== Proteome of wild-type Chlamydomonas reinhardtii CC4349 cells in stationary phase under continuous light (1 to 236 of 2604) ==

Cells of the cell-wall-deficient Chlamydomonas reinhardtii strain CC4349 were grown photoautotrophically in a MOPS-buffered minimal medium with ammonium as the nitrogen source. Cultures were bubbled with 2% CO2 under continuous light and harvested in stationary phase, then whole cells were digested for label-free proteomics. These wild-type cells served as the reference for a CRISPR knockout of CP12, a small disordered chloroplast protein that binds and inhibits the Calvin–Benson–Bassham enzymes GAPDH and phosphoribulokinase in the dark.

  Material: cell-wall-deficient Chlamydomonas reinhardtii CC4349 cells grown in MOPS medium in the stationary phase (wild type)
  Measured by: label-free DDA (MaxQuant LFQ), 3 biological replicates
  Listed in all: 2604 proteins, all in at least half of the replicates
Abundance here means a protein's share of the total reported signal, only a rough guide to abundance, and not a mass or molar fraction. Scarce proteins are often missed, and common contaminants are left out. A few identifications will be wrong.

1. CHLRE_09g396213v5 Uncharacterized protein | 3.2%
2. CHLRE_12g498600v5 Elongation factor Tu, chloroplastic | 2.1%
3. RBCS2 Ribulose bisphosphate carboxylase small subunit, chloroplastic 2 | 2%
4. CHLRE_06g285250v5 Chlorophyll a-b binding protein, chloroplastic | 1.8%
5. PSBP Oxygen-evolving enhancer protein 2, chloroplastic | 1.8%
6. CHLRE_11g467770v5 Phosphoglycerate kinase | 1.7%
7. ALDCHL Fructose-bisphosphate aldolase 1, chloroplastic | 1.5%
8. Lhcb4 Chlorophyll a-b binding protein CP29 | 1.4%
9. GAPA Glyceraldehyde-3-phosphate dehydrogenase A, chloroplastic | 1.2%
10. CHLRE_11g476750v5 Ferredoxin--NADP reductase, chloroplastic | 0.88%
11. H4-I Histone H4 | 0.82%
12. CHLRE_12g512300v5 Lipoxygenase | 0.8%
13. P54346 Histone H2B.3 | 0.78%
14. PSBQ Oxygen-evolving enhancer protein 3, chloroplastic | 0.78%
15. CHLRE_12g516200v5 Elongation factor Tu, chloroplastic | 0.72%
16. PETE Plastocyanin, chloroplastic | 0.71%
17. Cre01.g066917.t1.1 | 0.71%
18. TUBA1 Tubulin alpha-1 chain | 0.69%
19. Cre02.g116750.t2.1 | 0.68%
20. PSAF Photosystem I reaction center subunit III, chloroplastic | 0.65%
21. TUBB1 Tubulin beta-1/beta-2 chain | 0.64%
22. Cre16.g673650.t1.1 | 0.64%
23. psaD Photosystem I reaction center subunit II, chloroplastic | 0.62%
24. CHLRE_03g204250v5 Adenosylhomocysteinase | 0.6%
25. CHLRE_03g185550v5 Sedoheptulose-1,7-bisphosphatase, chloroplastic | 0.6%
26. ATP2 ATP synthase subunit beta, mitochondrial | 0.59%
27. CHLRE_08g358580v5 Carbamoyl phosphate synthase arginine-specific large chain, chloroplastic | 0.58%
28. CHLRE_12g513200v5 phosphopyruvate hydratase | 0.55%
29. Cre04.g232104.t1.1 | 0.55%
30. CHLRE_03g180750v5 5-methyltetrahydropteroyltriglutamate--homocysteine S-methyltransferase | 0.55%
31. CHLRE_02g080200v5 transketolase | 0.53%
32. ATPC ATP synthase gamma chain, chloroplastic | 0.47%
33. CHLRE_08g372100v5 Uncharacterized protein | 0.45%
34. CHLRE_01g013700v5 Uncharacterized protein | 0.44%
35. Cre03.g156900.t1.2 | 0.43%
36. CHLRE_06g263250v5 Uncharacterized protein | 0.42%
37. CHLRE_12g530650v5 Glutamine synthetase | 0.42%
38. Cre06.g257601.t1.2 | 0.42%
39. PETO Cytochrome b6-f complex subunit petO, chloroplastic | 0.41%
40. ch3-II Histone H3 type 2 | 0.41%
41. PRKA Phosphoribulokinase, chloroplastic | 0.41%
42. METM S-adenosylmethionine synthase | 0.4%
43. CHLRE_09g416050v5 argininosuccinate synthase | 0.4%
44. CHLRE_13g567700v5 Histone H2A | 0.38%
45. PSAG Photosystem I reaction center subunit V, chloroplastic | 0.38%
46. CHLRE_04g222700v5 Elongation factor 3 | 0.38%
47. CHLRE_12g483950v5 Malate dehydrogenase | 0.36%
48. P53498 Actin | 0.35%
49. CHLRE_09g397697v5 Large ribosomal subunit protein uL4 C-terminal domain-containing protein | 0.35%
50. ABT ADP,ATP carrier protein | 0.34%
51. CHLRE_06g269050v5 NAD(P)-binding domain-containing protein | 0.34%
52. CHLRE_08g358526v5 ADP,ATP carrier protein | 0.34%
53. CHLRE_01g002500v5 Uncharacterized protein | 0.33%
54. CHLRE_09g392350v5 RRM domain-containing protein | 0.32%
55. CHLRE_18g750047v5 Uncharacterized protein | 0.32%
56. CHLRE_12g520500v5 60S acidic ribosomal protein P0 | 0.32%
57. Cre12.g548950.t1.2 | 0.31%
58. Cre02.g088200.t1.2 | 0.31%
59. CHLRE_06g250100v5 Uncharacterized protein | 0.31%
60. Cre16.g687900.t1.2 | 0.31%
61. CHLRE_02g076250v5 Elongation factor G, chloroplastic | 0.31%
62. PSBR Photosystem II protein PSBR, chloroplastic | 0.3%
63. CHLRE_12g497300v5 Rhodanese domain-containing protein | 0.29%
64. CHLRE_14g630100v5 60S ribosomal protein L13 | 0.29%
65. CHLRE_01g042750v5 Aconitate hydratase, mitochondrial | 0.29%
66. CHLRE_08g359350v5 Biotin carboxylase | 0.28%
67. CHLRE_13g604650v5 Peptidase M24 domain-containing protein | 0.28%
68. CHLRE_03g158900v5 Dihydrolipoamide acetyltransferase component of pyruvate dehydrogenase complex | 0.28%
69. CHLRE_12g514050v5 glutamate synthase (ferredoxin) | 0.28%
70. CHLRE_12g528000v5 CBS domain-containing protein | 0.27%
71. PSAE Photosystem I reaction center subunit IV, chloroplastic | 0.27%
72. CHLRE_17g701200v5 Large ribosomal subunit protein eL14 domain-containing protein | 0.27%
73. CHLRE_04g231222v5 SRCR domain-containing protein | 0.26%
74. Cre13.g565800.t1.2 | 0.25%
75. CHLRE_12g510650v5 fructose-bisphosphatase | 0.25%
76. Cre07.g336950.t1.1 | 0.25%
77. CHLRE_06g298650v5 RNA helicase | 0.24%
78. CHLRE_07g339150v5 Uncharacterized protein | 0.24%
79. CHLRE_10g461050v5 H(+)-transporting two-sector ATPase | 0.23%
80. CHLRE_02g102250v5 40S ribosomal protein S3 | 0.23%
81. Cre02.g082500.t1.1 | 0.23%
82. CHLRE_12g509750v5 Uncharacterized protein | 0.22%
83. CHLREDRAFT_168484 Small ribosomal subunit protein eS1 | 0.22%
84. CHLRE_02g113200v5 Glutamine synthetase | 0.22%
85. CHLRE_12g486300v5 Photosystem I reaction center subunit XI, chloroplastic | 0.22%
86. GBLP Small ribosomal subunit protein RACK1 | 0.22%
87. Cre06.g257500.t1.2 | 0.21%
88. CHLRE_06g294950v5 Uncharacterized protein | 0.21%
89. Cre01.g032300.t1.2 | 0.21%
90. CHLRE_07g340350v5 Uncharacterized protein | 0.21%
91. CHLRE_06g308250v5 40S ribosomal protein S4 | 0.2%
92. CHLRE_15g637761v5 ABC transporter domain-containing protein | 0.2%
93. CHLRE_02g081250v5 Uncharacterized protein | 0.2%
94. Cre06.g272650.t1.2 | 0.2%
95. CHLRE_16g672650v5 Mitochondrial substrate carrier protein | 0.2%
96. Cre03.g188250.t1.2 | 0.19%
97. CHLRE_13g567950v5 Glucose-1-phosphate adenylyltransferase | 0.19%
98. CHLRE_10g417700v5 Uncharacterized protein | 0.19%
99. CHLRE_10g434750v5 Acetohydroxy-acid reductoisomerase | 0.19%
100. CHLRE_16g650550v5 Nucleoside diphosphate kinase | 0.19%
101. CHLRE_06g272800v5 40S ribosomal protein S8 | 0.19%
102. CHLRE_12g485150v5 Glyceraldehyde-3-phosphate dehydrogenase | 0.18%
103. Cre03.g194850.t1.2 | 0.18%
104. CHLRE_07g321400v5 Uncharacterized protein | 0.18%
105. CHLRE_07g325736v5 Plastid lipid-associated protein/fibrillin conserved domain-containing protein | 0.17%
106. CHLRE_03g182150v5 TPM domain-containing protein | 0.17%
107. CHLRE_12g485800v5 AAA+ ATPase domain-containing protein | 0.17%
108. CHLRE_13g573351v5 Small ribosomal subunit protein uS9c | 0.16%
109. CHLRE_05g241950v5 Uncharacterized protein | 0.16%
110. CHLRE_09g386750v5 Histidine kinase/HSP90-like ATPase domain-containing protein | 0.16%
111. CHLRE_02g101400v5 Clathrin heavy chain | 0.16%
112. PSAH Photosystem I reaction center subunit VI, chloroplastic | 0.16%
113. CHLRE_06g272950v5 Uncharacterized protein | 0.16%
114. CHLRE_03g146187v5 Probable N-acetyl-gamma-glutamyl-phosphate reductase, chloroplastic | 0.16%
115. CHLRE_01g054500v5 NAD(P) transhydrogenase, mitochondrial | 0.16%
116. petC Cytochrome b6-f complex iron-sulfur subunit, chloroplastic | 0.16%
117. CHLRE_08g359750v5 Uncharacterized protein | 0.15%
118. CHLRE_03g172300v5 CR057 protein | 0.15%
119. P52908 14-3-3-like protein | 0.15%
120. CHLRE_02g114600v5 Peroxiredoxin | 0.15%
121. CHLRE_07g344550v5 Phosphoglycerate dehydrogenase | 0.15%
122. RPS14 Small ribosomal subunit protein uS11 | 0.15%
123. CHLRE_12g511900v5 Ribulose-phosphate 3-epimerase | 0.15%
124. CHLRE_09g400650v5 40S ribosomal protein S6 | 0.15%
125. CHLRE_01g011000v5 Uncharacterized protein | 0.15%
126. CHLRE_02g101350v5 Ribosomal protein | 0.15%
127. CHLRE_06g269950v5 Uncharacterized protein | 0.15%
128. CHLRE_12g537800v5 60S ribosomal protein L7 | 0.15%
129. CHLRE_08g364800v5 phosphoribosylformylglycinamidine synthase | 0.15%
130. Cre10.g452050.t1.2 | 0.15%
131. CHLRE_17g720050v5 AAA+ ATPase domain-containing protein | 0.15%
132. CHLRE_01g002300v5 Peptidyl-prolyl cis-trans isomerase | 0.15%
133. CHLRE_02g088900v5 Ribosomal protein | 0.15%
134. CHLRE_02g093650v5 Uncharacterized protein | 0.15%
135. CHLRE_07g344950v5 Chlorophyll a-b binding protein, chloroplastic | 0.14%
136. CHLRE_09g392867v5 Uncharacterized protein | 0.14%
137. CHLRE_03g206600v5 dihydroxy-acid dehydratase | 0.14%
138. CHLRE_12g494050v5 Large ribosomal subunit protein uL6 alpha-beta domain-containing protein | 0.14%
139. CHLRE_01g039250v5 Small ribosomal subunit protein uS5 | 0.14%
140. CHLRE_06g290950v5 Small ribosomal subunit protein uS7 domain-containing protein | 0.14%
141. CHLRE_17g701650v5 60S ribosomal protein L27 | 0.14%
142. PSAK Photosystem I reaction center subunit psaK, chloroplastic | 0.14%
143. CHLRE_12g532550v5 60S ribosomal protein L13a | 0.14%
144. CHLRE_09g394436v5 H(+)-exporting diphosphatase | 0.14%
145. Cre06.g278213.t1.1 | 0.14%
146. CHLRE_09g415550v5 Uncharacterized protein | 0.14%
147. CHLRE_06g272050v5 phosphoglycerate mutase (2,3-diphosphoglycerate-independent) | 0.14%
148. CHLRE_07g344400v5 Phosphoglycerate dehydrogenase | 0.14%
149. CHLRE_02g077300v5 rRNA 2'-O-methyltransferase fibrillarin | 0.13%
150. CHLRE_12g523850v5 mitochondrial processing peptidase | 0.13%
151. CHLRE_01g044800v5 formate C-acetyltransferase | 0.13%
152. CHLRE_12g498900v5 40S ribosomal protein S7 | 0.13%
153. CHLRE_01g050950v5 Geranylgeranyl diphosphate reductase, chloroplastic | 0.13%
154. CHLRE_06g278210v5 phosphoglucomutase (alpha-D-glucose-1,6-bisphosphate-dependent) | 0.13%
155. CHLRE_03g187450v5 ribose-5-phosphate isomerase | 0.13%
156. CHLRE_09g389689v5 aspartate-semialdehyde dehydrogenase | 0.13%
157. Cre06.g283050.t1.2 | 0.13%
158. CHLRE_03g189800v5 peptidylprolyl isomerase | 0.13%
159. CHLRE_14g630847v5 Uncharacterized protein | 0.13%
160. CHLRE_07g331550v5 Phosphoserine aminotransferase | 0.13%
161. CHLRE_03g172000v5 3-oxoacyl-[acyl-carrier-protein] reductase | 0.13%
162. CHLRE_06g308500v5 Carbamoyl phosphate synthase arginine-specific small chain | 0.13%
163. CHLRE_01g047750v5 60S ribosomal protein L18a | 0.13%
164. CHLRE_02g076350v5 Vacuolar proton pump subunit B | 0.12%
165. CHLRE_07g331900v5 Small ribosomal subunit protein uS15 N-terminal domain-containing protein | 0.12%
166. CHLRE_13g592200v5 glutamate synthase (NADH) | 0.12%
167. CHLRE_06g278255v5 Uncharacterized protein | 0.12%
168. CHLRE_14g621650v5 Malonyl-CoA:ACP transacylase (MAT) domain-containing protein | 0.12%
169. CHLRE_12g529651v5 60S ribosomal protein L7a | 0.12%
170. CHLRE_02g115200v5 Large ribosomal subunit protein uL15/eL18 domain-containing protein | 0.12%
171. PETs Polyprotein of EF-Ts, chloroplastic | 0.12%
172. CHLRE_09g388200v5 Uncharacterized protein | 0.12%
173. PURA Adenylosuccinate synthetase, chloroplastic | 0.12%
174. ppa1 Soluble inorganic pyrophosphatase 1, chloroplastic | 0.12%
175. CHLRE_10g441400v5 Nop domain-containing protein | 0.12%
176. Cre10.g459200.t1.2 | 0.12%
177. CHLRE_11g467723v5 3-oxoacyl-[acyl-carrier-protein] synthase | 0.12%
178. CHLRE_16g685550v5 Cysteine synthase | 0.12%
179. CHLRE_03g175400v5 Glucose-6-phosphate isomerase | 0.12%
180. CHLRE_17g746997v5 alcohol dehydrogenase | 0.11%
181. CHLRE_01g039300v5 Polyadenylate-binding protein | 0.11%
182. CHLRE_07g338050v5 Uncharacterized protein | 0.11%
183. CHLRE_12g552200v5 Alpha-1,4 glucan phosphorylase | 0.11%
184. GSA Glutamate-1-semialdehyde 2,1-aminomutase, chloroplastic | 0.11%
185. CHLRE_06g304800v5 Epidermal growth factor receptor substrate 15 | 0.11%
186. CHLRE_02g099850v5 Pyruvate dehydrogenase E1 component subunit alpha | 0.11%
187. CHLRE_02g097900v5 Aspartate aminotransferase | 0.11%
188. CHLRE_07g357850v5 Large ribosomal subunit protein eL22 | 0.11%
189. Cre09.g410700.t1.2 | 0.11%
190. CHLRE_06g285401v5 Uncharacterized protein | 0.11%
191. CHLRE_16g659950v5 Uncharacterized protein | 0.11%
192. CHLRE_03g145647v5 Uncharacterized protein | 0.11%
193. CHLRE_05g233800v5 Glycine--tRNA ligase | 0.11%
194. CHLRE_03g191050v5 GTP-binding nuclear protein | 0.11%
195. CHLRE_12g535851v5 Uncharacterized protein | 0.11%
196. CHLRE_01g061077v5 Uncharacterized protein | 0.11%
197. CHLRE_12g517150v5 Uncharacterized protein | 0.11%
198. CHLRE_19g750547v5 NADH:ubiquinone reductase (non-electrogenic) | 0.1%
199. CHLRE_01g027000v5 Uncharacterized protein | 0.1%
200. P05434 Caltractin | 0.1%
201. CHLRE_06g275100v5 RRM domain-containing protein | 0.1%
202. CHLRE_06g282500v5 Large ribosomal subunit protein uL23c | 0.1%
203. CHLRE_06g278185v5 UDP-glucose 6-dehydrogenase | 0.1%
204. CHLRE_02g081050v5 Flagellar associated protein | 0.1%
205. Cre01.g029300.t1.2 | 0.1%
206. CHLRE_12g490350v5 4-hydroxy-3-methylbut-2-en-1-yl diphosphate synthase (ferredoxin), chloroplastic | 0.1%
207. CHLRE_10g420750v5 Ribosomal protein eL8/eL30/eS12/Gadd45 domain-containing protein | 0.1%
208. CHLRE_13g586300v5 peptidylprolyl isomerase | 0.1%
209. CHLRE_12g525200v5 Nucleolar protein 56 | 0.099%
210. Cre10.g436050.t1.2 | 0.098%
211. CHLRE_11g467578v5 Ribosomal eL28/Mak16 domain-containing protein | 0.098%
212. CHLRE_09g396400v5 Bi-ubiquitin | 0.097%
213. CHLREDRAFT_126059 Small ribosomal subunit protein uS2 | 0.097%
214. CHLRE_09g411100v5 Plectin/eS10 N-terminal domain-containing protein | 0.097%
215. CHLRE_01g005050v5 Golgi apparatus protein 1 | 0.097%
216. CHLRE_18g749847v5 Dihydrolipoyl dehydrogenase | 0.096%
217. CHLRE_06g294650v5 alanine--glyoxylate transaminase | 0.095%
218. CHLRE_02g080700v5 Uncharacterized protein | 0.095%
219. CHLRE_12g512600v5 Large ribosomal subunit protein uL15/eL18 domain-containing protein | 0.095%
220. CHLRE_11g477950v5 ADP-ribosylglycohydrolase | 0.094%
221. CHLRE_02g075700v5 Ribosomal protein L19 | 0.094%
222. CHLRE_18g749447v5 ACT domain-containing protein | 0.094%
223. CHLRE_06g306300v5 Mg-protoporphyrin IX chelatase | 0.093%
224. CHLRE_10g444700v5 1,4-alpha-glucan branching enzyme | 0.093%
225. CHLRE_17g713200v5 Uncharacterized protein | 0.093%
226. CHLRE_06g256250v5 Maintenance of Photosystem II under High light 2 C-terminal domain-containing protein | 0.093%
227. CHLRE_17g719000v5 RNA helicase | 0.093%
228. CHLRE_06g258700v5 Uncharacterized protein | 0.092%
229. CHLRE_09g388726v5 Uncharacterized protein | 0.091%
230. CHLRE_09g411900v5 Serine hydroxymethyltransferase | 0.091%
231. CHLRE_14g621450v5 Large ribosomal subunit protein uL18 C-terminal eukaryotes domain-containing protein | 0.091%
232. CHLRE_48g761197v5 Large ribosomal subunit protein uL3c | 0.091%
233. CHLRE_12g526800v5 6-phosphogluconate dehydrogenase, decarboxylating | 0.091%
234. CHLRE_01g021251v5 argininosuccinate lyase | 0.09%
235. CHLRE_02g143200v5 Alanine--tRNA ligase | 0.09%
236. CHLRE_12g495951v5 Peptidyl-prolyl cis-trans isomerase | 0.089%

Chloroplast photosynthesis dominates the most abundant proteins: the Rubisco small subunit, light-harvesting and oxygen-evolving complex proteins, photosystem I subunits, plastocyanin, ferredoxin–NADP reductase, and Calvin–Benson–Bassham enzymes such as phosphoglycerate kinase, aldolase, GAPDH, sedoheptulose-1,7-bisphosphatase and phosphoribulokinase. Nitrogen assimilation and amino acid synthesis enzymes also rank high, including glutamine synthetase, carbamoyl phosphate synthase and argininosuccinate synthase. Several highly ranked proteins are annotated only as uncharacterized.